Homo sapiens VTI1A Vesicle transport through interaction with t-SNAREs homolog 1A (entries 1 to 204 of 409)

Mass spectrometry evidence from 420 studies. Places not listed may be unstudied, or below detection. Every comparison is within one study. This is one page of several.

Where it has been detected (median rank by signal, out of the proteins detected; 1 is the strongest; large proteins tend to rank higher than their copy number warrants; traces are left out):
soleus muscle; no. 120 of 5800 (1 study)
induced hepatocytes; no. 1100 of 5900 (1 study)
CHME3 cells; no. 940 of 3800 (1 study)
pancreatic cancer cells; no. 1300 of 6300 (1 study)
articular chondrocytes; no. 1400 of 7200 (1 study)
valve interstitial cells; no. 1600 of 7600 (1 study)
vertebra bone marrow; no. 1500 of 5400 (1 study)
pelvis bone marrow; no. 1500 of 5500 (1 study)
HMy2.C1R cells; no. 1800 of 7700 (1 study)
HLE-B3 cells; no. 1400 of 4600 (1 study)
perirhinal cortex; no. 1700 of 4900 (1 study)
glomeruli; no. 1600 of 4000 (2 studies, 1200 to 2000)
proximal tubular epithelial cells; no. 2100 of 6400 (1 study)
ovarian clear cell carcinoma cells; no. 2000 of 6100 (1 study)
colorectal cancer organoids; no. 2000 of 6300 (2 studies, 1000 to 3100)
EBC-1 cells; no. 1900 of 5000 (2 studies, 1500 to 2300)
mesenchymal stem cells; no. 2200 of 6900 (2 studies, 1200 to 3200)
foreskin fibroblasts; no. 2400 of 7200 (1 study)
entorhinal cortex; no. 1900 of 4800 (1 study)
prefrontal cortex; no. 2600 of 8500 (1 study)
brain; no. 2100 of 5500 (2 studies, 2100 to 2200)
N/TERT-1 keratinocytes; no. 2400 of 6900 (1 study)
OV231 cells; no. 2500 of 7200 (1 study)
OVCAR-8 cells; no. 2300 of 6000 (1 study)
neutrophils; no. 1500 of 2500 (1 study)
CA1 region of hippocampus; no. 2200 of 5300 (1 study)
lung microvascular endothelial cells; no. 2100 of 4600 (1 study)
cerebral cortex; no. 2300 of 5500 (2 studies, 1600 to 3000)
hippocampus; no. 2300 of 5300 (1 study)
blood; no. 1900 of 3400 (1 study)
microglia; no. 2800 of 7200 (1 study)
sperm; no. 2300 of 5000 (3 studies, 240 to 3100)
OCI-AML3 cells; no. 1800 of 2900 (1 study)
skin fibroblasts; no. 2800 of 7300 (2 studies, 2300 to 3300)
kidney; no. 2400 of 5400 (2 studies, 1900 to 2900)
OV81.2 cells; no. 2800 of 7200 (1 study)
T47D cells; no. 2800 of 6900 (1 study)
QBI-293 cells; no. 2900 of 7000 (1 study)
BT-549 cells; no. 2900 of 7000 (1 study)
high-grade glioma; no. 2400 of 4600 (1 study)
Ramos cells; no. 2800 of 6600 (3 studies, 2300 to 3200)
stem cell-derived islets; no. 2400 of 4700 (1 study)
CD4+ CAR-T cells; no. 2500 of 5100 (1 study)
iPSC-derived midbrain dopaminergic neurons; no. 2900 of 6800 (2 studies, 2400 to 3400)
pericytes (Homo sapiens with Severe acute respiratory syndrome coronavirus 2); no. 2900 of 6500 (1 study)
pancreatic neuroendocrine neoplasm; no. 3000 of 7000 (1 study)
A549-ACE2 cells (Homo sapiens with Severe acute respiratory syndrome coronavirus 2); no. 2900 of 6300 (1 study)
A549-ACE2 cells; no. 2900 of 6300 (1 study)
platelets; no. 2200 of 3500 (3 studies, 950 to 2300)
T cells; no. 1900 of 2800 (1 study)
pericytes (Homo sapiens with Human immunodeficiency virus 1 with Severe acute respiratory syndrome coronavirus 2); no. 3000 of 6500 (1 study)
bronchial epithelial cells (Homo sapiens with Severe acute respiratory syndrome coronavirus 2); no. 2700 of 5400 (1 study)
fibroblasts; no. 3300 of 7600 (1 study)
iPSC-derived macrophages; no. 3200 of 7200 (2 studies, 2700 to 3700)
leukemic stem/progenitor cells; no. 3300 of 7800 (1 study)
KMS-34 cells; no. 2600 of 4700 (1 study)
monocyte-derived mature dendritic cells; no. 2400 of 3900 (1 study)
bone marrow mesenchymal stem cells; no. 3200 of 7100 (1 study)
vertebra; no. 2900 of 5700 (1 study)
TEX cells; no. 3200 of 6800 (1 study)
IMR-90 cells; no. 3400 of 7500 (1 study)
pelvis; no. 2900 of 5400 (1 study)
mature monocyte-derived dendritic cells; no. 2400 of 3800 (1 study)
HCT116 cells; no. 3100 of 6100 (20 studies, middle half 2400 to 3300)
dermal fibroblasts; no. 3000 of 5800 (4 studies, 2300 to 4000)
VL-17A cells; no. 3100 of 6100 (1 study)
keratinocytes; no. 2500 of 4000 (3 studies, 1800 to 2600)
monocyte-derived mature dendritic cells (Homo sapiens with Human alphaherpesvirus 1); no. 2500 of 3900 (1 study)
AGS cells; no. 3000 of 5300 (3 studies, 2800 to 4900)
monocyte-derived mature dendritic cells (Homo sapiens with Human alphaherpesvirus 2); no. 2600 of 3900 (1 study)
293T cells (Homo sapiens with Severe acute respiratory syndrome coronavirus 2); no. 3600 of 7600 (1 study)
differentiated neural progenitor cells; no. 3200 of 5900 (1 study)
BT-20 cells; no. 3700 of 8100 (1 study)
LS174T cells; no. 3200 of 6000 (1 study)
PEO1 cells; no. 3300 of 6300 (1 study)
293T cells; no. 3600 of 7600 (1 study)
iPSC-derived astrocytes; no. 3400 of 6900 (2 studies, 3300 to 3600)
Huh7 cells (Homo sapiens with Severe acute respiratory syndrome coronavirus 2); no. 3600 of 7600 (1 study)
GSC456 glioblastoma stem cells; no. 3500 of 7000 (1 study)
H1299 cells; no. 3600 of 7500 (2 studies, 1900 to 5400)
intestinal epithelial cell monolayers; no. 3100 of 5500 (1 study)
MOLT-4 cells; no. 3300 of 6100 (1 study)
Jurkat cells; no. 3500 of 7100 (8 studies, middle half 3000 to 3900)
embryoid bodies; no. 3600 of 7200 (1 study)
glioma stem cells; no. 3900 of 8500 (2 studies, 3400 to 4300)
HEL cells; no. 3100 of 5500 (1 study)
pleura; no. 3100 of 5500 (1 study)
stem cell-derived cerebral organoids; no. 3100 of 5600 (1 study)
rectal cancer; no. 2700 of 4000 (1 study)
MCF7 and T47D cells; no. 3600 of 7400 (1 study)
HMC3 cells; no. 3800 of 8100 (2 studies, 2200 to 5400)
peripheral blood mononuclear cells; no. 3500 of 6600 (1 study)
astrocytes (Homo sapiens with Human immunodeficiency virus 1 with Severe acute respiratory syndrome coronavirus 2); no. 3200 of 5600 (1 study)
T-REx-293 cells; no. 4000 of 8900 (1 study)
astrocytes (Homo sapiens with Severe acute respiratory syndrome coronavirus 2); no. 3200 of 5600 (1 study)
LM2 cells; no. 3700 of 7400 (1 study)
AC16 cells; no. 3500 of 6500 (2 studies, 3400 to 3500)
cancer-associated fibroblasts; no. 3600 of 6700 (2 studies, 3000 to 4100)
monocytes; no. 2700 of 3900 (1 study)
LNCaP cells; no. 3500 of 6600 (3 studies, 3300 to 6200)
iPSC-derived cardiomyocytes; no. 3500 of 6500 (3 studies, 2300 to 6300)
SK-OV-3 cells; no. 3000 of 4800 (1 study)
HPAF-II cells; no. 3100 of 4900 (1 study)
A673 cells; no. 3500 of 6300 (1 study)
Huh7 cells; no. 3900 of 7900 (6 studies, 1400 to 6300)
Flp-In 293 cells; no. 3800 of 7700 (1 study)
iPSC-derived neurons; no. 3800 of 7500 (2 studies, 3700 to 3900)
MRC-5 cells (Homo sapiens with Simian adenovirus Y25 with Severe acute respiratory syndrome coronavirus 2); no. 3400 of 5900 (1 study)
kidney tubular epithelial cells; no. 4200 of 9200 (1 study)
osteoblasts; no. 3700 of 7100 (1 study)
skull; no. 2900 of 4200 (2 studies, 2300 to 3400)
LS180 cells; no. 4600 of 11000 (1 study)
bronchial epithelial cells; no. 3300 of 5500 (1 study)
osteosarcoma cells; no. 3700 of 7100 (1 study)
BLM cells; no. 3900 of 7700 (1 study)
substantia nigra; no. 3200 of 5200 (1 study)
skull bone marrow; no. 2900 of 4300 (1 study)
bronchial epithelial cells (Homo sapiens with Severe acute respiratory syndrome-related coronavirus); no. 3300 of 5400 (1 study)
MRC-5 cells; no. 3400 of 5900 (1 study)
AMO-1 cells; no. 3200 of 5300 (1 study)
Caco-2 cells (Homo sapiens with Severe acute respiratory syndrome coronavirus 2); no. 3500 of 6300 (2 studies, 3100 to 3900)
iPSC-derived midbrain progenitor cells; no. 3600 of 6700 (1 study)
adrenal gland; no. 3700 of 6900 (2 studies, 2900 to 4500)
SK-MEL-28 cells; no. 4600 of 11000 (1 study)
temporal cortex; no. 3300 of 5300 (1 study)
SaOS-2 cells; no. 3700 of 7000 (1 study)
lung; no. 4400 of 9800 (2 studies, 4300 to 4500)
exocrine pancreas; no. 3400 of 5800 (2 studies, 3100 to 3700)
MAST109 cells; no. 4200 of 8700 (1 study)
synovial membrane; no. 3700 of 7000 (1 study)
giant cell tumor of bone cells; no. 3800 of 7000 (1 study)
PSN1 cells; no. 4200 of 8900 (1 study)
pericytes; no. 3600 of 6500 (1 study)
neural progenitor cells; no. 3900 of 7500 (2 studies, 3700 to 4100)
RC-K8 cells; no. 4000 of 7800 (1 study)
HaCaT cells (Homo sapiens with Human alphaherpesvirus 1); no. 3400 of 5800 (1 study)
kidney endothelial cells; no. 4200 of 8500 (1 study)
GP2d cells; no. 3700 of 6700 (1 study)
jejunal enterocytes; no. 3600 of 6200 (1 study)
pancreatic islets; no. 3500 of 5800 (2 studies, 3200 to 3700)
bone marrow mesenchymal stromal cells; no. 3500 of 5800 (1 study)
Ishikawa cells; no. 3800 of 6800 (1 study)
LNCaP AI cells; no. 3700 of 6700 (1 study)
OVCAR-3 cells; no. 4200 of 8700 (2 studies, 2500 to 5900)
MM.1S cells; no. 3800 of 7000 (3 studies, 2400 to 4100)
THP-1 macrophages; no. 3400 of 5500 (3 studies, 3200 to 3800)
HepAD38 cells; no. 3000 of 4400 (1 study)
MIA PaCa-2 cells; no. 3800 of 7000 (3 studies, 3300 to 4500)
skin tumor; no. 3700 of 6500 (1 study)
SW1990 cells; no. 3900 of 7000 (1 study)
Caco-2 cells; no. 4000 of 7400 (1 study)
MV4-11 cells; no. 3900 of 7000 (4 studies, 2500 to 5900)
liver endothelial cells; no. 4300 of 8400 (1 study)
colon goblet cells; no. 3800 of 6800 (1 study)
SK-N-BE(2) cells; no. 4000 of 7600 (1 study)
placenta barrier model; no. 3900 of 7000 (1 study)
umbilical vein endothelial cells; no. 3600 of 6000 (2 studies, 2600 to 4600)
AML cells; no. 3700 of 6300 (2 studies)
HT-1080 cells; no. 4200 of 8200 (3 studies, 3300 to 5000)
DLD-1 cells; no. 4500 of 9300 (2 studies, 3900 to 5200)
HEK293 cells; no. 4000 of 7100 (15 studies, middle half 2900 to 4800)
HT-29 cells; no. 4300 of 8300 (4 studies, 3900 to 5200)
U-87 MG cells; no. 4000 of 7400 (3 studies, 560 to 4400)
HepG2 cells; no. 4200 of 7800 (11 studies, middle half 3500 to 4400)
PANC-1 cells; no. 4000 of 7200 (4 studies, 2100 to 5200)
intestinal organoid monolayers (Homo sapiens with microbial community); no. 3700 of 6300 (1 study)
SCaBER cells; no. 3500 of 5400 (1 study)
peripheral blood leukemia cells; no. 3500 of 5500 (1 study)
mobilized peripheral blood CD34+ cells; no. 4300 of 8300 (1 study)
cardiac organoids; no. 3800 of 6600 (1 study)
NCI-H1975 cells; no. 4200 of 7900 (1 study)
skin; no. 3500 of 5400 (1 study)
cardiac endothelial cells; no. 4300 of 8400 (1 study)
COR-L24 cells; no. 4400 of 8500 (1 study)
granulosa cells; no. 3600 of 5700 (1 study)
HEK293T cells; no. 4100 of 7400 (15 studies, middle half 3700 to 4700)
OE33 cells; no. 3500 of 5500 (1 study)
brain endothelial cells; no. 4400 of 8500 (1 study)
EGI-1 cells; no. 3600 of 5800 (1 study)
THP-1 cells; no. 3800 of 6300 (4 studies, 3200 to 4300)
lung endothelial cells; no. 4400 of 8500 (1 study)
thoracic aorta; no. 3900 of 6800 (1 study)
aortic endothelial cells; no. 4400 of 8600 (1 study)
midbrain organoids; no. 3800 of 6300 (1 study)
HCT-15 cells; no. 3700 of 5900 (2 studies)
cancer cell lines; no. 3900 of 6600 (1 study)
Capan-2 cells; no. 3400 of 4900 (1 study)
Calu-3 cells; no. 4200 of 7400 (2 studies, 4000 to 4300)
KM12C cells; no. 4000 of 6800 (1 study)
monocyte-derived macrophages; no. 3600 of 5700 (5 studies, 1900 to 3800)
SNU-387 cells; no. 3800 of 6300 (2 studies, 3200 to 4500)
astrocytes; no. 3600 of 5600 (1 study)
hippocampal graft (Homo sapiens with Mus musculus); no. 4200 of 7600 (1 study)
blood outgrowth endothelial cells; no. 4400 of 8300 (1 study)
SW480 cells; no. 4200 of 7400 (6 studies, 2500 to 5700)
T-ALL cells; no. 4200 of 7500 (1 study)
A549-hACE2 cells (Homo sapiens with Severe acute respiratory syndrome coronavirus 2); no. 4000 of 6700 (1 study)
KCNR cells; no. 4600 of 8700 (1 study)
PC-3 cells; no. 4200 of 7200 (4 studies, 3400 to 5300)
neural stem cells; no. 4500 of 8400 (2 studies, 4400 to 4600)
1BR3-hTERT cells; no. 4200 of 7400 (1 study)
myocardium; no. 3800 of 6000 (1 study)
OCI-Ly1 cells; no. 4400 of 7900 (1 study)
lymphoma cell lines; no. 4700 of 9100 (1 study)